Rattus norvegicus Microfibril associated protein 5 (Mfap5)

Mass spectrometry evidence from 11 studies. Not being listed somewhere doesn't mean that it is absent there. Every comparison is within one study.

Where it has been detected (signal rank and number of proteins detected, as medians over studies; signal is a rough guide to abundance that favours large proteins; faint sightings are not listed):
* biotube graft	rank 340 of 1600 (1 study)
* colon	rank 620 of 1800 (1 study)
* bone marrow mesenchymal stromal cells	rank 1400 of 7300 (1 study)
* left atrium	rank 1400 of 5600 (1 study)
* right atrium	rank 1600 of 5700 (1 study)
* right ventricle	rank 1500 of 5300 (1 study)
* heart	rank 1600 of 4500 (4 studies, 1000 to 1900)
* left ventricle	rank 1900 of 5400 (1 study)
* submandibular gland	rank 2500 of 4700 (1 study)
* prostate	rank 2600 of 3900 (1 study)

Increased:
* heart tissue of rats; myocardial infarction vs sham operation, 15 days after operation: quantified only in MI day 15 (n=3)
* heart tissue of rats; 15 days vs day of myocardial infarction, untreated: quantified only in MI day 15 (n=3)

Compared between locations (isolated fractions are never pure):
* heart tissue of rats; left atrium vs left ventricle: 1.7× higher (n=3)